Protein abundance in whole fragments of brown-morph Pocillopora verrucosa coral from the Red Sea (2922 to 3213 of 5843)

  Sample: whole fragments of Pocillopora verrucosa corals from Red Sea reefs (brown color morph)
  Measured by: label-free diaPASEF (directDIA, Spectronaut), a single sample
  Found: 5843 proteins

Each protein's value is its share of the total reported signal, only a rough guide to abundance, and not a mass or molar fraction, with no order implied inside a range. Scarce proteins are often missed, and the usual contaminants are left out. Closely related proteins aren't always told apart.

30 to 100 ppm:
gene or accession	description
Pver_g10082.t1	Uncharacterized protein
Pver_g10172.t1	Golgin subfamily A member 7B
Pver_g10200.t1	CUB and peptidase domain-containing protein 1
Pver_g10213.t1	Di-N-acetylchitobiase (EC 3.2.1.-)
Pver_g10305.t2	Cubilin (Intrinsic factor-cobalamin receptor)
Pver_g10334.t1	Peptidyl-prolyl cis-trans isomerase E (PPIase E) (EC 5.2.1.8) (Cyclophilin E) (Rotamase E)
Pver_g10367.t1	Fibrinogen C domain-containing protein 1
Pver_g10381.t2	Anoctamin-6 (Small-conductance calcium-activated nonselective cation channel) (SCAN channel) (Transmembrane protein 16F)
Pver_g10416.t1	Kielin/chordin-like protein (Cysteine-rich BMP regulator 2) (Cysteine-rich motor neuron 2 protein) (CRIM-2) (Kielin/chordin-like protein 1) (KCP-1)
Pver_g10494.t2	Segment polarity protein dishevelled homolog DVL-3 (Dishevelled-3) (DSH homolog 3)
Pver_g10587.t1	Tectonic-2
Pver_g10593.t1	Alpha-(1,3)-fucosyltransferase 11 (EC 2.4.1.-) (Fucosyltransferase XI) (Fuc-TXI) (FucT-XI) (Galactoside 3-L-fucosyltransferase 11) (Fucosyltransferase 11)
Pver_g10640.t1	Parkin coregulated gene protein homolog (Hypertension-related protein 1-like protein) (PARK2 coregulated gene protein)
Pver_g10678.t2	Cubilin (Intrinsic factor-cobalamin receptor)
Pver_g1071.t1	Sister chromatid cohesion protein PDS5 homolog B (Androgen-induced proliferation inhibitor)
Pver_g10745.t1	Transmembrane protein KIAA1109 homolog
Pver_g10747.t1	
Pver_g10774.t2	
Pver_g10782.t1	
Pver_g10809.t3	Aggrecan core protein (Cartilage-specific proteoglycan core protein) (CSPCP)
Pver_g1086.t1	
Pver_g11138.t3	
Pver_g11187.t1	EH domain-binding protein 1
Pver_g1125.t1	Galectin-3-binding protein B (Lectin galactoside-binding soluble 3-binding protein B)
Pver_g1130.t1	Protein O-mannosyl-transferase 2 (EC 2.4.1.109) (Dolichyl-phosphate-mannose--protein mannosyltransferase 2)
Pver_g11340.t1	
Pver_g11375.t1	
Pver_g11400.t1	Mitochondrial calcium uniporter regulator 1 (MCU regulator 1) (Coiled-coil domain-containing protein 90A, mitochondrial)
Pver_g11491.t1	BRO1 domain-containing protein BROX (BRO1 domain- and CAAX motif-containing protein)
Pver_g11656.t1	ATP-binding cassette sub-family D member 3 (70 kDa peroxisomal membrane protein) (PMP70)
Pver_g11787.t1	Deleted in malignant brain tumors 1 protein (Hensin)
Pver_g11790.t1	Deleted in malignant brain tumors 1 protein (Glycoprotein 340) (Gp-340) (Hensin) (Salivary agglutinin) (SAG) (Surfactant pulmonary-associated D-binding protein)
Pver_g11817.t2	Trypsin (EC 3.4.21.4)
Pver_g11889.t1	Anion exchange protein 2 (AE 2) (Anion exchanger 2) (Band 3-related protein 2) (B3RP-2) (Non-erythroid band 3-like protein) (Solute carrier family 4 member 2)
Pver_g11904.t1	Protein Dr1 (Down-regulator of transcription 1) (Negative cofactor 2-beta) (NC2-beta) (TATA-binding protein-associated phosphoprotein)
Pver_g11971.t3	Zinc metalloproteinase nas-15 (EC 3.4.24.-) (Nematode astacin 15)
Pver_g1199.t1	Golgin subfamily A member 5 (Golgin-84) (Protein Ret-II) (Protein Sumiko)
Pver_g12117.t1	Prolyl-tRNA synthetase associated domain-containing protein 1 (PrdX deacylase domain-containing protein 1)
Pver_g1215.t1	WD repeat-containing protein 92 (WD repeat-containing protein Monad)
Pver_g12155.t1	Reticulon-4-interacting protein 1, mitochondrial
Pver_g12189.t2	Deleted in malignant brain tumors 1 protein (Glycoprotein 340) (Gp-340) (Hensin) (Salivary agglutinin) (SAG) (Surfactant pulmonary-associated D-binding protein)
Pver_g12324.t1	Peptide deformylase 1A, chloroplastic (OsPDF1A) (PDF 1A) (EC 3.5.1.88)
Pver_g12584.t1	Ragulator complex protein LAMTOR4 homolog (Late endosomal/lysosomal adaptor and MAPK and MTOR activator 4)
Pver_g1260.t3	Low-density lipoprotein receptor-related protein 4 (LRP-4) (Multiple epidermal growth factor-like domains 7)
Pver_g12652.t1	Voltage-dependent calcium channel subunit alpha-2/delta-3 (Voltage-gated calcium channel subunit alpha-2/delta-3)
Pver_g12769.t1	Creatine kinase, testis isozyme (EC 2.7.3.2)
Pver_g12834.t1	ABC transporter B family member 1 (ABC transporter ABCB.1)
Pver_g12955.t1	Protein AF-17 (ALL1-fused gene from chromosome 17 protein)
Pver_g12963.t1	Uncharacterized protein
Pver_g13039.t1	Sushi domain-containing protein
Pver_g13081.t1	Uncharacterized protein
Pver_g13087.t1	Synaptic vesicle membrane protein VAT-1 homolog (EC 1.-.-.-) (Mitofusin-binding protein) (Protein MIB)
Pver_g13094.t1	Steryl-sulfatase (EC 3.1.6.2) (Arylsulfatase C) (ASC) (Estrone sulfatase) (Steroid sulfatase) (Steryl-sulfate sulfohydrolase)
Pver_g13123.t1	Transmembrane GTPase Marf (EC 3.6.5.-) (Mitochondrial assembly regulatory factor) (Mitofusin)
Pver_g13128.t1	Protein DPCD
Pver_g13138.t2	Pre-mRNA-splicing factor ATP-dependent RNA helicase DHX16 (EC 3.6.4.13) (ATP-dependent RNA helicase #3) (DEAH-box protein 16)
Pver_g13168.t1	Glycogen synthase kinase-3 beta (GSK-3 beta) (EC 2.7.11.26) (Xgsk-3 protein)
Pver_g13214.t2	Putative membrane protein Bcell_0381
Pver_g13337.t1	Uncharacterized protein K02A2.6
Pver_g13376.t1	Thioredoxin (Trx)
Pver_g13403.t1	Cilia- and flagella-associated protein 161
Pver_g13422.t1	
Pver_g13476.t2	Pre-mRNA-splicing factor ATP-dependent RNA helicase DHX16 (EC 3.6.4.13) (DEAH-box protein 16)
Pver_g13500.t1	Reticulocyte-binding protein 2 homolog a
Pver_g13545.t1	DUF3504 domain-containing protein
Pver_g13581.t2	5'-AMP-activated protein kinase subunit beta-1 (AMPK subunit beta-1) (AMPKb) (5'-AMP-activated protein kinase 40 kDa subunit)
Pver_g13647.t1	Histone H3, embryonic
Pver_g13690.t1	EH domain-containing protein 1
Pver_g13891.t1	Sperm-associated antigen 1 (HSD-3.8) (Infertility-related sperm protein Spag-1)
Pver_g13934.t2	Mitogen-activated protein kinase kinase kinase 3 (EC 2.7.11.25) (MAPK/ERK kinase kinase 3) (MEK kinase 3) (MEKK 3)
Pver_g13972.t1	Uncharacterized protein KIAA1143 homolog
Pver_g13999.t1	Scavenger receptor cysteine-rich type 1 protein M130 (CD antigen CD163)
Pver_g14235.t1	
Pver_g14258.t1	
Pver_g14326.t1	Oncoprotein-induced transcript 3 protein (Liver-specific zona pellucida domain-containing protein)
Pver_g1446.t1	
Pver_g14464.t1	
Pver_g1459.t1	EF-hand domain-containing family member C2
Pver_g14649.t1	Peptidase inhibitor R3HDML (Cysteine-rich secretory protein R3HDML)
Pver_g14669.t1	Coiled-coil domain-containing protein 18
Pver_g14834.t1	PDGF_2 domain-containing protein
Pver_g14840.t1	Uncharacterized skeletal organic matrix protein 7 (Uncharacterized SOMP-7)
Pver_g14861.t1	Ribosomal oxygenase 1 (Bifunctional lysine-specific demethylase and histidyl-hydroxylase NO66) (EC 1.14.11.-) (EC 1.14.11.27) (Histone lysine demethylase NO66)
Pver_g14883.t2	Galactose-1-phosphate uridylyltransferase (Gal-1-P uridylyltransferase) (EC 2.7.7.12) (UDP-glucose--hexose-1-phosphate uridylyltransferase)
Pver_g14937.t1	Mirror-image polydactyly gene 1 protein
Pver_g14941.t2	Cilia- and flagella-associated protein 70
Pver_g15048.t1	
Pver_g15178.t1	Neural cell adhesion molecule 1 (N-CAM-1) (NCAM-1)
Pver_g15252.t2	Serine/threonine/tyrosine-protein kinase HT1 (EC 2.7.10.1) (EC 2.7.11.1) (High leaf temperature protein 1)
Pver_g15419.t1	Uncharacterized protein
Pver_g15563.t1	Laccase-2 (EC 1.10.3.2) (Benzenediol:oxygen oxidoreductase 2) (Diphenol oxidase 2) (Laccase I) (Urishiol oxidase 2)
Pver_g15704.t1	SH2B adapter protein 1 (FceRI gamma-chain-interacting protein SH2-B) (SH2 domain-containing protein 1B) (SH2-B PH domain-containing signaling mediator 1)
Pver_g15710.t1	
Pver_g15718.t1	Centrosomal protein of 89 kDa (Cep89) (Centrosomal protein 123) (Cep123) (Coiled-coil domain-containing protein 123)
Pver_g15724.t1	
Pver_g15806.t1	
Pver_g1592.t1	Xylulose kinase (Xylulokinase) (EC 2.7.1.17)
Pver_g15943.t1	Nucleobindin-2 (DNA-binding protein NEFA) (Epididymis secretory protein Li 109) (Gastric cancer antigen Zg4) (Prepronesfatin)
Pver_g1607.t1	Kinesin-like protein KIF15 (Kinesin-related protein KRP180)
Pver_g16234.t1	Myeloid differentiation primary response protein MyD88-A (Toll/IL-1 receptor binding protein MyD88-A)
Pver_g16359.t1	Uncharacterized protein
Pver_g16426.t1	Vesicle-associated membrane protein 7B
Pver_g16484.t1	Betaine--homocysteine S-methyltransferase 1 (EC 2.1.1.5)
Pver_g16498.t1	
Pver_g16541.t1	Uncharacterized protein
Pver_g16543.t1	Pumilio homolog 1
Pver_g16572.t1	Proline-serine-threonine phosphatase-interacting protein 1 (PEST phosphatase-interacting protein 1) (CD2-binding protein 1) (H-PIP)
Pver_g16641.t3	ATP-dependent zinc metalloprotease FTSH 4, mitochondrial (AtFTSH4) (EC 3.4.24.-)
Pver_g1666.t2	Uncharacterized protein
Pver_g16727.t1	
Pver_g16737.t1	
Pver_g16767.t1	G-protein-signaling modulator 2 (Mosaic protein LGN)
Pver_g16956.t1	Neuronal pentraxin-2 (NP2) (Acrosomal pentaxin-like protein p50) (AM50) (Neuronal pentraxin II) (Apexin) (NP-II)
Pver_g17267.t2	CUB and sushi domain-containing protein 3 (CUB and sushi multiple domains protein 3)
Pver_g17320.t1	Ephrin type-A receptor 4-A (EC 2.7.10.1) (Tyrosine-protein kinase receptor SEK-1) (xSEK-1)
Pver_g1751.t1	Nuclear pore complex protein Nup155 (155 kDa nucleoporin) (Nucleoporin Nup155)
Pver_g17535.t1	Sushi domain-containing protein 2
Pver_g17657.t1	Mitochondrial pyruvate carrier 2 (Brain protein 44)
Pver_g1799.t1	Spermatogenesis-associated protein 20 (Sperm-specific protein 411) (Ssp411)
Pver_g18003.t3	WD repeat-containing protein 5 (BMP2-induced 3-kb gene protein)
Pver_g18021.t1	Metalloendopeptidase (EC 3.4.24.-)
Pver_g18038.t1	DELTA-alicitoxin-Pse2b (DELTA-ALTX-Pse2b) (Toxin PsTX-60B) (PTX60B)
Pver_g18039.t1	DELTA-alicitoxin-Pse2b (DELTA-ALTX-Pse2b) (Toxin PsTX-60B) (PTX60B)
Pver_g18108.t1	Serine/threonine-protein kinase VRK1 (EC 2.7.11.1) (Vaccinia-related kinase 1)
Pver_g18136.t1	Ragulator complex protein LAMTOR5 homolog (Late endosomal/lysosomal adaptor and MAPK and MTOR activator 5)
Pver_g18143.t1	Ephrin-B2 (EPH-related receptor tyrosine kinase ligand 5) (LERK-5) (HTK ligand) (HTK-L)
Pver_g18289.t2	BRICHOS domain-containing protein
Pver_g18318.t1	Thrombospondin-1 (Glycoprotein G)
Pver_g18381.t1	NPC intracellular cholesterol transporter 1 (Niemann-Pick C1 protein)
Pver_g18506.t2	
Pver_g18584.t1	Propionyl-CoA carboxylase beta chain, mitochondrial (PCCase subunit beta) (EC 6.4.1.3) (Propanoyl-CoA:carbon dioxide ligase subunit beta)
Pver_g186.t1	
Pver_g18858.t1	TPR_REGION domain-containing protein
Pver_g1916.t1	Uncharacterized protein
Pver_g19329.t1	Quinone oxidoreductase (EC 1.6.5.5) (NADPH:quinone reductase) (Zeta-crystallin homolog protein)
Pver_g19527.t1	Mucin-like protein
Pver_g1953.t2	Apoptosis-inducing factor 2 (EC 1.-.-.-)
Pver_g19706.t2	Neuropilin-2 (Vascular endothelial cell growth factor 165 receptor 2)
Pver_g1989.t1	Neural cell adhesion molecule 1 (N-CAM-1) (NCAM-1) (CD antigen CD56)
Pver_g20049.t1	Arylsulfatase D (ASD) (EC 3.1.6.-)
Pver_g20131.t1	Dual serine/threonine and tyrosine protein kinase (EC 2.7.12.1) (Dusty protein kinase) (Dusty PK) (Receptor-interacting serine/threonine-protein kinase 5)
Pver_g2104.t1	
Pver_g2116.t1	Splicing factor 3B subunit 3
Pver_g2150.t1	Uncharacterized protein
Pver_g2183.t2	Ras-related protein Rab-18
Pver_g2208.t1	Rho guanine nucleotide exchange factor 7 (Beta-Pix) (PAK-interacting exchange factor beta) (p85SPR)
Pver_g22727.t1	Histidinol-phosphate aminotransferase (EC 2.6.1.9) (Imidazole acetol-phosphate transaminase)
Pver_g22766.t1	Exosome complex component CSL4 (Exosome component 1)
Pver_g22845.t1	Vacuolar protein sorting-associated protein 26B (Vesicle protein sorting 26B)
Pver_g22912.t1	Protein kinase domain-containing protein
Pver_g23027.t1	Uncharacterized skeletal organic matrix protein 5 (Uncharacterized SOMP-5)
Pver_g23057.t1	Ovotransferrin (Allergen Gal d III) (Conalbumin) (Serum transferrin) (allergen Gal d 3)
Pver_g23108.t1	Uncharacterized protein
Pver_g23184.t1	
Pver_g23282.t1	Outer dense fiber protein 2 (Cenexin) (Outer dense fiber of sperm tails protein 2)
Pver_g23342.t2	Mitogen-activated protein kinase-binding protein 1 (JNK-binding protein 1) (JNKBP-1)
Pver_g23408.t1	Uncharacterized protein
Pver_g2374.t1	Deleted in malignant brain tumors 1 protein (Apactin) (CRP-ductin) (Glycoprotein 300) (gp300) (Hensin) (Mucin-like glycoprotein) (Muclin) (Vomeroglandin) (p80)
Pver_g24082.t1	30S ribosomal protein S9
Pver_g24506.t1	BTB/POZ domain-containing protein KCTD6
Pver_g2456.t1	DUF1080 domain-containing protein
Pver_g25017.t1	50S ribosomal protein L10
Pver_g2535.t1	Fibropellin-1 (Epidermal growth factor-related protein 1) (Fibropellin-I) (SpEGF I) (UEGF-1)
Pver_g2545.t2	Cyclin-G-associated kinase (EC 2.7.11.1)
Pver_g25584.t1	OCIA domain-containing protein 1
Pver_g25648.t2	Uncharacterized skeletal organic matrix protein 5 (Uncharacterized SOMP-5)
Pver_g25655.t1	Titin (EC 2.7.11.1) (Connectin)
Pver_g25656.t1	Titin (EC 2.7.11.1) (Connectin) (Rhabdomyosarcoma antigen MU-RMS-40.14)
Pver_g25723.t1	Protein Hikeshi
Pver_g25760.t3	Cholesterol 24-hydroxylase (CH24H) (EC 1.14.14.25) (Cholesterol 24-monooxygenase) (Cholesterol 24S-hydroxylase) (Cytochrome P450 46A1)
Pver_g258.t1	Beta-glucuronidase (EC 3.2.1.31)
Pver_g25831.t1	Transmembrane protein 43 (Protein LUMA)
Pver_g25976.t1	Double-strand-break repair protein rad21 homolog (mHR21) (Pokeweed agglutinin-binding protein 29) (PW29) (SCC1 homolog)
Pver_g26228.t1	DnaJ protein homolog 1 (DROJ1)
Pver_g26232.t1	DnaJ homolog subfamily B member 4
Pver_g26337.t2	Probable cytosolic Fe-S cluster assembly factor v1g210509
Pver_g26338.t1	Prosaposin (Proactivator polypeptide)
Pver_g26440.t2	Mitogen-activated protein kinase kinase kinase 13-A (EC 2.7.11.25)
Pver_g26445.t1	Intraflagellar transport protein 25 homolog (Heat shock protein beta-11) (Hspb11) (Placental protein 25) (PP25)
Pver_g2649.t1	COP9 signalosome complex subunit 4 (SGN4) (Signalosome subunit 4) (JAB1-containing signalosome subunit 4)
Pver_g26492.t1	Cytochrome P450 3A41 (EC 1.14.14.1)
Pver_g26558.t1	
Pver_g281.t2	Unconventional myosin-Ic (Myosin I beta) (MMI-beta) (MMIb)
Pver_g2845.t1	Uncharacterized protein
Pver_g2853.t1	Thymidine phosphorylase (TP) (EC 2.4.2.4) (TdRPase)
Pver_g2883.t1	Constitutive coactivator of PPAR-gamma-like protein 1 (Oxidative stress-associated Src activator) (Protein FAM120A)
Pver_g2885.t1	Dynein regulatory complex protein 11 (IQ and AAA domain-containing protein 1)
Pver_g2894.t1	Neuronal pentraxin-2 (NP2) (Neuronal pentraxin II) (NP-II)
Pver_g2910.t1	
Pver_g2938.t1	tRNA selenocysteine 1-associated protein 1 (SECp43) (tRNA selenocysteine-associated protein 1)
Pver_g2982.t1	SPRY domain-containing SOCS box protein 4 (SSB-4)
Pver_g2999.t1	Glycogen [starch] synthase (EC 2.4.1.11) (Glycogen synthase)
Pver_g3196.t1	Uncharacterized protein
Pver_g3255.t1	mRNA-decapping enzyme 1B (EC 3.-.-.-)
Pver_g3343.t2	
Pver_g3360.t1	Retinal dehydrogenase 1 (RALDH 1) (RalDH1) (EC 1.2.1.-) (EC 1.2.1.36) (Aldehyde dehydrogenase, cytosolic)
Pver_g3506.t1	Fibrillin-1 (MP340)
Pver_g3575.t1	
Pver_g3585.t2	Methionine aminopeptidase 1 (MAP 1) (MetAP 1) (EC 3.4.11.18) (Peptidase M 1)
Pver_g3834.t1	Golgin subfamily A member 4
Pver_g3849.t1	T-complex protein 1 subunit epsilon (TCP-1-epsilon) (CCT-epsilon)
Pver_g3908.t1	Syntaxin-binding protein 5-like (Lethal(2) giant larvae protein homolog 4) (Tomosyn-2)
Pver_g3938.t1	Chromodomain-helicase-DNA-binding protein 4 (CHD-4) (EC 3.6.4.12)
Pver_g4017.t1	DBH-like monooxygenase protein 1 (EC 1.14.17.-) (DBH-related protein) (Monooxygenase X)
Pver_g4025.t1	Uncharacterized protein
Pver_g407.t2	
Pver_g4079.t1	Transformation/transcription domain-associated protein (350/400 kDa PCAF-associated factor) (PAF350/400) (STAF40) (Tra1 homolog)
Pver_g4090.t1	Uncharacterized protein TM_0508
Pver_g4096.t1	Uncharacterized protein TM_0508
Pver_g4190.t1	Glutamyl aminopeptidase (EAP) (EC 3.4.11.7) (Aminopeptidase A) (AP-A) (CD antigen CD249)
Pver_g4296.t2	
Pver_g4500.t1	Chymotrypsin-C (EC 3.4.21.2) (bPTLP)
Pver_g4674.t1	Uncharacterized protein
Pver_g4737.t1	UDP-glucuronosyltransferase 2A3 (UDPGT 2A3) (EC 2.4.1.17)
Pver_g4751.t2	Signal recognition particle receptor subunit alpha homolog (DP-alpha) (Docking protein alpha) (SR-alpha) (GTP-binding protein)
Pver_g4837.t1	Uncharacterized protein
Pver_g4854.t1	
Pver_g4925.t1	
Pver_g4963.t1	Signal transducer and activator of transcription 5B
Pver_g5305.t1	Trafficking protein particle complex subunit 6B (TRAPP complex subunit 6B)
Pver_g5324.t1	Telomere length and silencing protein 1 homolog (Hepatocellular carcinoma-associated antigen 59)
Pver_g5395.t1	Probable 2-oxoglutarate dehydrogenase E1 component DHKTD1, mitochondrial (EC 1.2.4.2) (Dehydrogenase E1 and transketolase domain-containing protein 1)
Pver_g540.t2	Vesicle transport protein SEC20 (BCL2/adenovirus E1B 19 kDa protein-interacting protein 1) (Transformation-related gene 8 protein) (TRG-8)
Pver_g5427.t1	Uncharacterized protein
Pver_g5508.t1	Huntington interacting protein related 1 (Actin-binding protein SLA2 homolog)
Pver_g5512.t1	DnaJ homolog subfamily C member 13 (Required for receptor-mediated endocytosis 8) (RME-8)
Pver_g5523.t1	Arylsulfatase J (ASJ) (EC 3.1.6.-)
Pver_g5527.t1	
Pver_g557.t1	Mediator of RNA polymerase II transcription subunit 28 (Mediator complex subunit 28)
Pver_g5681.t1	Tropomyosin-2 (Tropomyosin II) (BgTMII) (TMII)
Pver_g5783.t1	Lethal(3)malignant brain tumor-like protein 3 (L(3)mbt-like protein 3) (MBT-1)
Pver_g5796.t1	DUF5641 domain-containing protein
Pver_g5873.t1	Nuclear inhibitor of protein phosphatase 1 (NIPP-1) (Protein phosphatase 1 regulatory inhibitor subunit 8)
Pver_g5897.t1	Tubulin alpha-1D chain
Pver_g5931.t1.1.5de5c9f0	RNA-binding protein 5 (Putative tumor suppressor LUCA15) (RNA-binding motif protein 5)
Pver_g6254.t2	
Pver_g626.t2	Regulator of gene activity (Protein regena) (CCR4-NOT transcription complex subunit 2 homolog) (CNOT2) (Not2)
Pver_g6260.t1	CDGSH iron-sulfur domain-containing protein 3, mitochondrial (MitoNEET-related protein 2) (Miner2) (Mitochondrial inner NEET protein) (MiNT)
Pver_g6444.t1	Collagen alpha-2(V) chain
Pver_g6481.t1	Nucleoporin-62 C-terminal-like protein
Pver_g6742.t1	Peroxisomal sarcosine oxidase (PSO) (EC 1.5.3.1) (EC 1.5.3.7) (L-pipecolate oxidase) (L-pipecolic acid oxidase)
Pver_g6772.t1	Paired box protein Pax-3 (HuP2)
Pver_g6899.t1	Pre-mRNA-splicing factor syf2
Pver_g6924.t1	Lateral signaling target protein 2 homolog (Zinc finger FYVE domain-containing protein 28)
Pver_g7002.t1	Uncharacterized protein
Pver_g718.t1	Neurogenic locus notch homolog protein 1 (Notch 1)
Pver_g7206.t2	5-oxoprolinase (EC 3.5.2.9) (5-oxo-L-prolinase) (5-OPase) (Pyroglutamase)
Pver_g7247.t1	Uncharacterized oxidoreductase MSMEG_2408/MSMEI_2347 (EC 1.-.-.-)
Pver_g7278.t2	Glycerate kinase (EC 2.7.1.31)
Pver_g748.t1	Uncharacterized skeletal organic matrix protein 5 (Uncharacterized SOMP-5)
Pver_g76.t1	
Pver_g7656.t1	Vacuolar protein sorting-associated protein 35 (Vesicle protein sorting 35)
Pver_g7717.t1	NGFI-A-binding protein 2 (EGR-1-binding protein 2) (Melanoma-associated delayed early response protein) (Protein MADER)
Pver_g7718.t1	Mitochondrial substrate carrier family protein ucpB (Solute carrier family 25 member 30 homolog) (Uncoupler protein B)
Pver_g7733.t1.1.5de5ca23	Mitotic checkpoint protein BUB3
Pver_g7786.t1	Venom phosphodiesterase (PDE) (EC 3.6.1.-)
Pver_g802.t1	Rab GTPase-binding effector protein 2 (Rabaptin-5beta)
Pver_g8047.t1	Protein phosphatase 1 regulatory subunit 27 (Dysferlin-interacting protein 1)
Pver_g8057.t1	Uncharacterized protein
Pver_g8085.t2	Tyrosinase (EC 1.14.18.1) (Monophenol monooxygenase)
Pver_g8086.t1	SNW domain-containing protein 1 (Nuclear protein SkiP) (Ski-interacting protein)
Pver_g8090.t1	Uncharacterized protein
Pver_g8159.t1	
Pver_g8214.t1	Piwi-like protein 2 (EC 3.1.26.-)
Pver_g8237.t1	PH domain-containing protein DDB_G0267786
Pver_g8326.t1	Sorting nexin-6
Pver_g8427.t2	Signal peptide, CUB and EGF-like domain-containing protein 2 (Protein CEGP1) (Scube/You)
Pver_g8489.t1	Delphilin (Glutamate receptor, ionotropic, delta 2-interacting protein 1)
Pver_g8510.t1	Guanylate-binding protein 6 (GTP-binding protein 6) (GBP-6) (Guanine nucleotide-binding protein 6)
Pver_g8527.t1	Polycystin-2 (Polycystic kidney disease 2 protein homolog) (Transient receptor potential cation channel subfamily P member 2)
Pver_g8634.t1	EF-hand calcium-binding domain-containing protein 6 (DJ-1-binding protein) (DJBP)
Pver_g8650.t1	Aldehyde dehydrogenase family 16 member A1
Pver_g8656.t1	Mannose-1-phosphate guanyltransferase beta (EC 2.7.7.13) (GDP-mannose pyrophosphorylase B) (GTP-mannose-1-phosphate guanylyltransferase beta)
Pver_g869.t1	Uncharacterized protein
Pver_g8726.t1.1.5de5ca3b	UPF0577 protein KIAA1324-like homolog (Estrogen-induced gene 121-like protein) (xEIG121L)
Pver_g875.t1	Retinol dehydrogenase 8 (EC 1.1.1.300) (Photoreceptor outer segment all-trans retinol dehydrogenase) (Short chain dehydrogenase/reductase family 28C member 2)
Pver_g8883.t1	
Pver_g8915.t1	Fibroblast growth factor receptor 3 (FGFR-3) (EC 2.7.10.1) (CD antigen CD333)
Pver_g9071.t1	Signal transducing adapter molecule 1 (STAM-1)
Pver_g9124.t1	VWFA and cache domain-containing protein 1 (Cache domain-containing protein 1)
Pver_g9235.t1	CCHC NOA-type domain-containing protein
Pver_g928.t1	L-rhamnose-binding lectin CSL1
Pver_g9410.t1	Transient receptor potential cation channel subfamily A member 1 (dTRPA1) (Ankyrin-like with transmembrane domains protein 1) (dANKTM1)
Pver_g9530.t1	Aggrecan core protein (Cartilage-specific proteoglycan core protein) (CSPCP)
Pver_g9583.t2	A disintegrin and metalloproteinase with thrombospondin motifs 10 (ADAM-TS 10) (ADAM-TS10) (ADAMTS-10) (EC 3.4.24.-)
Pver_g972.t1	Tolloid-like protein 1 (EC 3.4.24.-) (Metalloprotease xolloid-like) (Xenopus tolloid-like protein 1) (Xlr)
Pver_g9880.t2	Band 4.1-like protein 5
Pver_g9953.t1	Regucalcin (RC) (Gluconolactonase) (GNL) (EC 3.1.1.17)
Pver_novel_model_164_5de57afd	C->U-editing enzyme APOBEC-1
Pver_novel_model_27_5de57afd	voltage-dependent calcium channel subunit alpha-2/delta-3
Pver_novel_model_51_5de57afd	Myb-like domain-containing protein
Pver_split_gene_g1652-g1652.t1-m72	RAC-gamma serine/threonine-protein kinase (EC 2.7.11.1) (Protein kinase Akt-3) (Protein kinase B gamma) (PKB gamma) (RAC-PK-gamma)